Pterin-4 alpha-carbinolamine dehydratase 2 (PCBD2) in Chlorocebus sabaeus [A0A0D9RLV7]

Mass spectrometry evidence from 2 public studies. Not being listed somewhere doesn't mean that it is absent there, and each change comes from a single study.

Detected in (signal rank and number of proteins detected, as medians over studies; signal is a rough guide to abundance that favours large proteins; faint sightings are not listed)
COS-7 cells	#2200 of 7900 (1 study)
Vero E6 cells	#3600 of 6100 (1 study)
Vero E6 cells (Chlorocebus sabaeus with Severe acute respiratory syndrome coronavirus 2)	#3600 of 6100 (1 study)